== NP_001231927.1 (transcription factor BTF3) in Sus scrofa ==

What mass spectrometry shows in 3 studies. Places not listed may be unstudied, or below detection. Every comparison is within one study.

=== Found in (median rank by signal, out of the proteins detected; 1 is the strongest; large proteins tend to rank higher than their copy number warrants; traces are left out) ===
muscle satellite cells	#680 of 2700 (1 study)
skeletal muscle	#610 of 1800 (2 studies, 520 to 710)
skeletal muscle (upper arm)	#590 of 1600 (1 study)
skeletal muscle (thigh)	#640 of 1700 (1 study)
heart	#1000 of 1700 (1 study)